**C4B63_38g167 Putative spermidine synthase, Trypanosoma cruzi [A0A2V2VA51]**

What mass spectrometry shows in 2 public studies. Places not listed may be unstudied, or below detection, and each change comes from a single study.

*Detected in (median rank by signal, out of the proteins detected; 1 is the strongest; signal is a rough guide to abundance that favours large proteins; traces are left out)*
trypomastigotes  rank 380 of 2300 (1 study)
cultured cells (Trypanosoma cruzi with Rattus norvegicus)  rank 1200 of 3100 (1 study)
cultured cells  rank 1600 of 3200 (1 study)

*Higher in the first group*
metacyclic trypomastigotes vs epimastigotes, in Trypanosoma cruzi Sylvio X10 metacyclic trypomastigotes purified from culture vs Trypanosoma cruzi Sylvio X10 epimastigotes from axenic culture: 1.6-fold (n=4)
amastigotes vs epimastigotes, in Trypanosoma cruzi Sylvio X10 amastigotes purified from infected H9-C2 cardiomyocyte cultures vs Trypanosoma cruzi Sylvio X10 epimastigotes from axenic culture: 1.5-fold (n=4)
cell-derived trypomastigotes vs epimastigotes, in Trypanosoma cruzi Sylvio X10 cell culture-derived trypomastigotes from infected H9-C2 cardiomyocyte cultures vs Trypanosoma cruzi Sylvio X10 epimastigotes from axenic culture: 1.7-fold (n=4)